## At2g25950 (PITH domain protein (DUF1000)), Arabidopsis thaliana [AT2G25950]

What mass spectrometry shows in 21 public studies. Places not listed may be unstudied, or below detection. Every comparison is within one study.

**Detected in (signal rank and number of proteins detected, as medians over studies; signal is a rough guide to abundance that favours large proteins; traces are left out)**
- seed  rank 1300 of 7800 (1 study)
- seedling  rank 2000 of 5800 (7 studies, 1600 to 3500)
- dry seed  rank 1600 of 2800 (1 study)
- whole plant  rank 3100 of 7700 (2 studies, 2500 to 3600)
- leaf epidermis  rank 2300 of 3700 (1 study)
- mature pollen  rank 2300 of 3700 (1 study)
- leaf epidermis (Arabidopsis thaliana with Fusarium graminearum)  rank 2300 of 3600 (1 study)
- root  rank 3200 of 5700 (2 studies, 3100 to 3200)
- cultured cells  rank 2900 of 4700 (2 studies, 1400 to 4400)
- leaf  rank 2900 of 4300 (1 study)

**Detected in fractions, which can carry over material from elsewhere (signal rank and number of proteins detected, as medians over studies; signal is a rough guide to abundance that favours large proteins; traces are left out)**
- hypocotyl, cytosol  rank 770 of 2900 (1 study)
- seed, monosomes  rank 1700 of 6300 (1 study)

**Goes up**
- seeds of Arabidopsis thaliana accession Cvi-0 vs seeds of Arabidopsis thaliana accession Col-0 | Cvi-0 vs Col-0, imbibed seeds, monosomal fraction | 2.4-fold (n=3)
- Arabidopsis thaliana Col-0 plants | nitrogen starvation vs control with nitrogen | 2.3-fold (n=4)
- Arabidopsis thaliana plants | nitrogen starvation vs control with nitrogen, in atg5 knockout | 2.7-fold (n=4)
- Arabidopsis thaliana plants | nitrogen starvation vs control with nitrogen, in atg7 knockout | 2.8-fold (n=4)
- Arabidopsis thaliana plants | nitrogen starvation vs control with nitrogen, in atg8 nine-gene mutant | 1.6-fold (n=4)

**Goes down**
- whole seedlings of Arabidopsis thaliana Col-0 grown 3 days in the dark | 96 h white light vs 0 h (etiolated) | 1.7-fold (n=3)

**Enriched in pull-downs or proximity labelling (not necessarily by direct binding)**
- transgenic Arabidopsis thaliana seedlings expressing TurboID fusions, grown 16 days on 14N or 15N medium | BIN2-YFP-TurboID vs YFP-YFP-TurboID proximity labeling | 12-fold (n=2)